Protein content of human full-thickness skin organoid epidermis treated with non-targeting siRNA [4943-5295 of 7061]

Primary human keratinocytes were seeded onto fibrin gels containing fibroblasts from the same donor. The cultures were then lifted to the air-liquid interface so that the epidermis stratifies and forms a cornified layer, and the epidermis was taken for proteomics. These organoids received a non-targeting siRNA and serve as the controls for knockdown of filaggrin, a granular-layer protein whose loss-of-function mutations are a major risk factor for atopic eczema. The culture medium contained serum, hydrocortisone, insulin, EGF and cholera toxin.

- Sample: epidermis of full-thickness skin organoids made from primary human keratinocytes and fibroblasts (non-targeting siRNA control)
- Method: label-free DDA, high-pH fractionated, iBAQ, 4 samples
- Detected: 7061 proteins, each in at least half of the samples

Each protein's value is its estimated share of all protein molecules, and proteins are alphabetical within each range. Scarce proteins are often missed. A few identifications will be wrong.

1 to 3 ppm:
AGAP2 (Arf-GAP with GTPase, ANK repeat and PH domain-containing protein 2); ALDH1L2 (Mitochondrial 10-formyltetrahydrofolate dehydrogenase); ALG12 (Dol-P-Man:Man(7)GlcNAc(2)-PP-Dol alpha-1,6-mannosyltransferase); ANAPC4 (Anaphase-promoting complex subunit 4); ANKLE2 (Ankyrin repeat and LEM domain-containing protein 2); ARHGAP18 (Rho GTPase-activating protein 18); ATAD3B (ATPase family AAA domain-containing protein 3B); BIRC2 (Baculoviral IAP repeat-containing protein 2).
CCDC90B (Coiled-coil domain-containing protein 90B, mitochondrial); CD58 (Lymphocyte function-associated antigen 3); CDC37L1 (Hsp90 co-chaperone Cdc37-like 1); CERS4 (Ceramide synthase 4); CHM (Rab proteins geranylgeranyltransferase component A 1); CRELD2 (Protein disulfide isomerase CRELD2); FARS2 (Phenylalanine--tRNA ligase, mitochondrial); FTL (Ferritin light chain).
GTF3C3 (General transcription factor 3C polypeptide 3); HDAC6 (Protein deacetylase HDAC6); L3HYPDH (Trans-3-hydroxy-L-proline dehydratase); LRCH1 (Leucine-rich repeat and calponin homology domain-containing protein 1); MAP3K6 (Mitogen-activated protein kinase kinase kinase 6); MBD3 (Methyl-CpG-binding domain protein 3); MED9 (Mediator of RNA polymerase II transcription subunit 9); MGME1 (Mitochondrial genome maintenance exonuclease 1).
MZT2B (Mitotic-spindle organizing protein 2B); NDUFAF6 (NADH dehydrogenase (ubiquinone) complex I, assembly factor 6); PARP12 (Protein mono-ADP-ribosyltransferase PARP12); PIP5K1C (Phosphatidylinositol 4-phosphate 5-kinase type-1 gamma); PPHLN1 (Periphilin-1); PTPN3 (Tyrosine-protein phosphatase non-receptor type 3); RAB34 (Ras-related protein Rab-34); RICTOR (Rapamycin-insensitive companion of mTOR).
SNX30 (Sorting nexin-30); TRIP11 (Thyroid receptor-interacting protein 11); ZC3H7A (Zinc finger CCCH domain-containing protein 7A); ZNF346 (Zinc finger protein 346).

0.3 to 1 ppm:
AASS (Alpha-aminoadipic semialdehyde synthase, mitochondrial); ACOT1/ACOT2 (Acyl-coenzyme A thioesterase 1); ACP7 (Acid phosphatase type 7); ADAP1 (Arf-GAP with dual PH domain-containing protein 1); ADNP (Activity-dependent neuroprotector homeobox protein); AGPAT2 (1-acyl-sn-glycerol-3-phosphate acyltransferase beta); ALG10B/ALG10 (Dol-P-Glc:Glc(2)Man(9)GlcNAc(2)-PP-Dol alpha-1,2-glucosyltransferase); ALG14 (UDP-N-acetylglucosamine transferase subunit ALG14); ALKBH3 (Alpha-ketoglutarate-dependent dioxygenase alkB homolog 3).
AMPD3 (AMP deaminase 3); AMZ2 (Archaemetzincin-2); Anapc16 (Anaphase-promoting complex subunit 16); ANAPC2 (Anaphase-promoting complex subunit 2); AP4E1 (AP-4 complex subunit epsilon-1); ARAP2 (Arf-GAP with Rho-GAP domain, ANK repeat and PH domain-containing protein 2); ARFGEF2 (Brefeldin A-inhibited guanine nucleotide-exchange protein 2); ARHGAP10 (Rho GTPase-activating protein 10); ARIH2 (E3 ubiquitin-protein ligase ARIH2).
ATG13 (Autophagy-related protein 13); ATP11A (Phospholipid-transporting ATPase IH); B4GALT7 (Beta-1,4-galactosyltransferase 7); BCAP29 (B-cell receptor-associated protein 29); BCAT1 (Branched-chain-amino-acid aminotransferase, cytosolic); BCL11B (B-cell lymphoma/leukemia 11B); BICD1 (Protein bicaudal D homolog 1); BMAL1 (Basic helix-loop-helix ARNT-like protein 1); BOD1 (Biorientation of chromosomes in cell division protein 1).
BTBD2 (BTB/POZ domain-containing protein 2); BUD23 (18S rRNA (guanine-N(7))-methyltransferase); C1QB (Complement C1q subcomponent subunit B); C6orf47 (Uncharacterized protein C6orf47); CACUL1 (CDK2-associated and cullin domain-containing protein 1); CADM4 (Cell adhesion molecule 4); CAMSAP1 (Calmodulin-regulated spectrin-associated protein 1); CAPN7 (Calpain-7); CAVIN2 (Caveolae-associated protein 2).
CBL (E3 ubiquitin-protein ligase CBL); CCDC134 (Coiled-coil domain-containing protein 134); CCDC86 (Coiled-coil domain-containing protein 86); CCM2 (Cerebral cavernous malformations 2 protein); CCNH (Cyclin-H); CCNY (Cyclin-Y); CDC16 (Cell division cycle protein 16 homolog); CDC34 (Ubiquitin-conjugating enzyme E2 R1); CDKAL1 (Threonylcarbamoyladenosine tRNA methylthiotransferase).
CDYL (Chromodomain Y-like protein); CELSR1 (Cadherin EGF LAG seven-pass G-type receptor 1); CES1 (Liver carboxylesterase 1); CIB1 (Calcium and integrin-binding protein 1); CIDEA (Lipid transferase CIDEA); CLPB (Mitochondrial disaggregase); CLYBL (Citramalyl-CoA lyase, mitochondrial); CNNM4 (Metal transporter CNNM4); CNOT6L (CCR4-NOT transcription complex subunit 6-like).
CNOT8 (CCR4-NOT transcription complex subunit 8); CNPY3 (Protein canopy homolog 3); COL12A1 (Collagen alpha-1(XII) chain); CORO1A (Coronin-1A); CRELD1 (Protein disulfide isomerase CRELD1); CRTC2 (CREB-regulated transcription coactivator 2); CRYBG3 (Very large A-kinase anchor protein); CSNK1G1 (Casein kinase I isoform gamma-1); CUSTOS (Protein CUSTOS).
CYP2R1 (Vitamin D 25-hydroxylase); D2HGDH (D-2-hydroxyglutarate dehydrogenase, mitochondrial); DCAF1 (DDB1- and CUL4-associated factor 1); DDX24 (ATP-dependent RNA helicase DDX24); DGAT2 (Diacylglycerol O-acyltransferase 2); DGKZ (Diacylglycerol kinase zeta); DNAJB14 (DnaJ homolog subfamily B member 14); DNAJC30 (DnaJ homolog subfamily C member 30, mitochondrial); DNASE1L2 (Deoxyribonuclease-1-like 2).
DOCK5 (Dedicator of cytokinesis protein 5); DPH6 (Diphthine--ammonia ligase); DUOX2 (Dual oxidase 2); DUSP11 (RNA/RNP complex-1-interacting phosphatase); DVL3 (Segment polarity protein dishevelled homolog DVL-3); ECD (Protein ecdysoneless homolog); ECE2 (Endothelin-converting enzyme 2); EDEM3 (ER degradation-enhancing alpha-mannosidase-like protein 3); EHBP1 (EH domain-binding protein 1).
EPB41L2 (Band 4.1-like protein 2); EPHB4 (Ephrin type-B receptor 4); EPHB6 (Ephrin type-B receptor 6); ERCC3 (General transcription and DNA repair factor IIH helicase/translocase subunit XPB); ERI1 (3'-5' exoribonuclease 1); ETNK1 (Ethanolamine kinase 1); EXD2 (Exonuclease 3'-5' domain-containing protein 2); EXOG (Nuclease EXOG, mitochondrial); EYA3 (Protein phosphatase EYA3).
FAAH (Fatty-acid amide hydrolase 1); FAM168A (Protein FAM168A); FAR1 (Fatty acyl-CoA reductase 1); FBXO4 (F-box only protein 4); FBXO42 (F-box only protein 42); FEZ2 (Fasciculation and elongation protein zeta-2); FIBP (Acidic fibroblast growth factor intracellular-binding protein); FOXRED1 (FAD-dependent oxidoreductase domain-containing protein 1); FTO (Alpha-ketoglutarate-dependent dioxygenase FTO).
GAB1 (GRB2-associated-binding protein 1); GABPA (GA-binding protein alpha chain); GATB (Glutamyl-tRNA(Gln) amidotransferase subunit B, mitochondrial); GDAP2 (Ganglioside-induced differentiation-associated protein 2); GFOD2 (Glucose-fructose oxidoreductase domain-containing protein 2); GHDC (GH3 domain-containing protein); GPN2 (GPN-loop GTPase 2); GPR107 (Protein GPR107); GPX8 (Probable glutathione peroxidase 8).
GRHL2 (Grainyhead-like protein 2 homolog); GSTCD (Glutathione S-transferase C-terminal domain-containing protein); GTF2E1 (General transcription factor IIE subunit 1); GTF2F2 (General transcription factor IIF subunit 2); GTF2H3 (General transcription factor IIH subunit 3); GTF3C2 (General transcription factor 3C polypeptide 2); GTPBP8 (GTP-binding protein 8); HACL1 (2-hydroxyacyl-CoA lyase 1); HDGFL2 (Hepatoma-derived growth factor-related protein 2).
HEATR5A (HEAT repeat-containing protein 5A); HELZ2 (3'-5' exoribonuclease HELZ2); HIGD2A (HIG1 domain family member 2A, mitochondrial); HLA-E (HLA class I histocompatibility antigen, alpha chain E); HSD17B11 (Estradiol 17-beta-dehydrogenase 11); HYDIN (Hydrocephalus-inducing protein homolog); ICMT (Protein-S-isoprenylcysteine O-methyltransferase); IFNGR1 (Interferon gamma receptor 1); IGF1R (Insulin-like growth factor 1 receptor).
INTS1 (Integrator complex subunit 1); INTS10 (Integrator complex subunit 10); INTS13 (Integrator complex subunit 13); INTS7 (Integrator complex subunit 7); IRAK1 (Interleukin-1 receptor-associated kinase 1); IRF2BP1 (Interferon regulatory factor 2-binding protein 1); IRF2BP2 (Interferon regulatory factor 2-binding protein 2); ISYNA1 (Inositol-3-phosphate synthase 1); ITGB8 (Integrin beta-8).
KDM2A (Lysine-specific demethylase 2A); KIAA1191 (Putative monooxygenase p33MONOX); KIF13A (Kinesin-like protein KIF13A); KIF3A (Kinesin-like protein KIF3A); KIFAP3 (Kinesin-associated protein 3); KLF3 (Krueppel-like factor 3); KLHL42 (Kelch-like protein 42); LAMB1 (Laminin subunit beta-1); LDAH (Lipid droplet-associated hydrolase).
LGMN (Legumain); LIPN (Lipase member N); LMF1 (Lipase maturation factor 1); LMTK2 (Serine/threonine-protein kinase LMTK2); LUM (Lumican); LZTR1 (Leucine-zipper-like transcriptional regulator 1); MAN1A2 (Mannosyl-oligosaccharide 1,2-alpha-mannosidase IB); MANBA (Beta-mannosidase); MANSC1 (MANSC domain-containing protein 1).
MAOB (Amine oxidase [flavin-containing] B); MBLAC1 (Metallo-beta-lactamase domain-containing protein 1); MBNL2 (Muscleblind-like protein 2); MED17 (Mediator of RNA polymerase II transcription subunit 17); MED24 (Mediator of RNA polymerase II transcription subunit 24); METTL15 (12S rRNA N(4)-cytidine methyltransferase METTL15); METTL9 (Protein-L-histidine N-pros-methyltransferase); MKNK2 (MAP kinase-interacting serine/threonine-protein kinase 2); MLLT11 (Protein AF1q).
MMP1 (Interstitial collagenase); MOCOS (Molybdenum cofactor sulfurase); MORF4L1 (Mortality factor 4-like protein 1); MRM3 (rRNA methyltransferase 3, mitochondrial); MTA1 (Metastasis-associated protein MTA1); MTFR1 (Mitochondrial fission regulator 1); MTIF3 (Translation initiation factor IF-3, mitochondrial); MTRF1L (Peptide chain release factor 1-like, mitochondrial); MTRR (Methionine synthase reductase).
MUC15 (Mucin-15); MUL1 (Mitochondrial ubiquitin ligase activator of NFKB 1); NAA16 (N-alpha-acetyltransferase 16, NatA auxiliary subunit); NABP1 (SOSS complex subunit B2); NAF1 (H/ACA ribonucleoprotein complex non-core subunit NAF1); NAGLU (Alpha-N-acetylglucosaminidase); NAV1 (Neuron navigator 1); NCKIPSD (NCK-interacting protein with SH3 domain); NDUFA4L2 (NADH dehydrogenase [ubiquinone] 1 alpha subcomplex subunit 4-like 2).
NFIA (Nuclear factor 1 A-type); NFKBIE (NF-kappa-B inhibitor epsilon); NKIRAS1 (NF-kappa-B inhibitor-interacting Ras-like protein 1); NRF1 (Nuclear respiratory factor 1); NSMCE1 (Non-structural maintenance of chromosomes element 1 homolog); NSUN6 (tRNA (cytosine(72)-C(5))-methyltransferase NSUN6); NT5DC3 (5'-nucleotidase domain-containing protein 3); NXT1 (NTF2-related export protein 1); OMA1 (Metalloendopeptidase OMA1, mitochondrial).
OSBPL5 (Oxysterol-binding protein-related protein 5); OSTM1 (Osteopetrosis-associated transmembrane protein 1); PALS1 (Protein PALS1); PANK2 (Pantothenate kinase 2, mitochondrial); PCM1 (Pericentriolar material 1 protein); PCMTD1 (Protein-L-isoaspartate O-methyltransferase domain-containing protein 1); PDK1 ([Pyruvate dehydrogenase (acetyl-transferring)] kinase isozyme 1, mitochondrial); PDS5B (Sister chromatid cohesion protein PDS5 homolog B); PEX16 (Peroxisomal membrane protein PEX16).
PEX6 (Peroxisomal ATPase PEX6); PGM2L1 (Glucose 1,6-bisphosphate synthase); PIK3CB (Phosphatidylinositol 4,5-bisphosphate 3-kinase catalytic subunit beta isoform); PLEKHG3 (Pleckstrin homology domain-containing family G member 3); PLEKHG5 (Pleckstrin homology domain-containing family G member 5); PLOD2 (Procollagen-lysine,2-oxoglutarate 5-dioxygenase 2); PNLIPRP3 (Pancreatic lipase-related protein 3); POLR1G (DNA-directed RNA polymerase I subunit RPA34); PPIP5K1 (Inositol hexakisphosphate and diphosphoinositol-pentakisphosphate kinase 1).
PPP1R12C (Protein phosphatase 1 regulatory subunit 12C); PPTC7 (Protein phosphatase PTC7 homolog); PPWD1 (Peptidylprolyl isomerase domain and WD repeat-containing protein 1); PTAR1 (Protein prenyltransferase alpha subunit repeat-containing protein 1); PTPRZ1 (Receptor-type tyrosine-protein phosphatase zeta); PYROXD1 (Pyridine nucleotide-disulfide oxidoreductase domain-containing protein 1); QPCT (Glutaminyl-peptide cyclotransferase); RAB43 (Ras-related protein Rab-43); RAD9A (Cell cycle checkpoint control protein RAD9A).
RAET1E (Retinoic acid early transcript 1E); RBBP5 (Retinoblastoma-binding protein 5); RBM15 (RNA-binding protein 15); RBM19 (Probable RNA-binding protein 19); RCAN1 (Calcipressin-1); RFC1 (Replication factor C subunit 1); RFC3 (Replication factor C subunit 3); RGS3 (Regulator of G-protein signaling 3); RIPK2 (Receptor-interacting serine/threonine-protein kinase 2).
RNASEH2C (Ribonuclease H2 subunit C); RNF123 (E3 ubiquitin-protein ligase RNF123); RNF141 (RING finger protein 141); RNF214 (RING finger protein 214); RPRD2 (Regulation of nuclear pre-mRNA domain-containing protein 2); RREB1 (Ras-responsive element-binding protein 1); SASH1 (SAM and SH3 domain-containing protein 1); SAYSD1 (SAYSvFN domain-containing protein 1); SDAD1 (Protein SDA1 homolog).
SEC11C (Signal peptidase complex catalytic subunit SEC11C); SEC14L1 (SEC14-like protein 1); SECISBP2L (Selenocysteine insertion sequence-binding protein 2-like); SENP8 (Sentrin-specific protease 8); SERINC5 (Serine incorporator 5); SESN3 (Sestrin-3); SIPA1L1 (Signal-induced proliferation-associated 1-like protein 1); SLC12A2 (Solute carrier family 12 member 2); SLC25A16 (Solute carrier family 25 member 16).
SLC25A46 (Mitochondrial outer membrane protein SLC25A46); SLC33A1 (Acetyl-coenzyme A transporter 1); SLC35F2 (Solute carrier family 35 member F2); SLC5A6 (Sodium-dependent multivitamin transporter); SLC67A1 (Solute carrier family 67 member A1); SLC9A1 (Sodium/hydrogen exchanger 1); SLC9A6 (Sodium/hydrogen exchanger 6); SMC2 (Structural maintenance of chromosomes protein 2); SMYD2 (N-lysine methyltransferase SMYD2).
SPIN1 (Spindlin-1); SRGAP2 (SLIT-ROBO Rho GTPase-activating protein 2); SRPK2 (SRSF protein kinase 2); STK39 (STE20/SPS1-related proline-alanine-rich protein kinase); STRIP2 (Striatin-interacting protein 2); SULF2 (Extracellular sulfatase Sulf-2); SURF2 (Surfeit locus protein 2); SYNE1 (Nesprin-1); TAB2 (TGF-beta-activated kinase 1 and MAP3K7-binding protein 2).
TANC1 (Protein TANC1); TCP11L2 (T-complex protein 11-like protein 2); TEX2 (Testis-expressed protein 2); TFAP2C (Transcription factor AP-2 gamma); TFB1M (Dimethyladenosine transferase 1, mitochondrial); THADA (tRNA (32-2'-O)-methyltransferase regulator THADA); THBS2 (Thrombospondin-2); THG1L (Probable tRNA(His) guanylyltransferase); TIMP1 (Metalloproteinase inhibitor 1).
TLCD3A (TLC domain-containing protein 3A); TLR3 (Toll-like receptor 3); TMED8 (Protein TMED8); TMEM161A (Transmembrane protein 161A); TMEM168 (Transmembrane protein 168); TMEM238 (Transmembrane protein 238); TMOD2 (Tropomodulin-2); TMPRSS4 (Transmembrane protease serine 4); TOM1L1 (TOM1-like protein 1).
TRAF3IP2 (E3 ubiquitin ligase TRAF3IP2); TRAF7 (E3 ubiquitin-protein ligase TRAF7); TRIM14 (Tripartite motif-containing protein 14); TRMU (Mitochondrial tRNA-specific 2-thiouridylase 1); TSEN15 (tRNA-splicing endonuclease subunit Sen15); TTC7B (Tetratricopeptide repeat protein 7B); TTI2 (TELO2-interacting protein 2); UBR1 (E3 ubiquitin-protein ligase UBR1); UBR5 (E3 ubiquitin-protein ligase UBR5).
USP16 (Ubiquitin carboxyl-terminal hydrolase 16); USP25 (Ubiquitin carboxyl-terminal hydrolase 25); USP48 (Ubiquitin carboxyl-terminal hydrolase 48); UTP20 (Small subunit processome component 20 homolog); UTP25 (U3 small nucleolar RNA-associated protein 25 homolog); VARS2 (Valine--tRNA ligase, mitochondrial); VIRMA (Protein virilizer homolog); VRK2 (Serine/threonine-protein kinase VRK2); VWA1 (von Willebrand factor A domain-containing protein 1).
WARS2 (Tryptophan--tRNA ligase, mitochondrial); WDR33 (pre-mRNA 3' end processing protein WDR33); WDR4 (tRNA (guanine-N(7)-)-methyltransferase non-catalytic subunit WDR4); WDR6 (tRNA (34-2'-O)-methyltransferase regulator WDR6); WFS1 (Wolframin); WLS (Protein wntless homolog); WNK2 (Serine/threonine-protein kinase WNK2); WRNIP1 (ATPase WRNIP1); WWC1 (Protein KIBRA).
WWC3 (Protein WWC3); XPA (DNA repair protein complementing XP-A cells); YDJC (Carbohydrate deacetylase); ZC3H11A (Zinc finger CCCH domain-containing protein 11A); ZC3H4 (Zinc finger CCCH domain-containing protein 4); ZFP36L1 (mRNA decay activator protein ZFP36L1); ZFP36L2 (mRNA decay activator protein ZFP36L2); ZFR (Zinc finger RNA-binding protein); ZFYVE19 (Abscission/NoCut checkpoint regulator).
ZNF330 (Zinc finger protein 330); ZSWIM8 (Zinc finger SWIM domain-containing protein 8).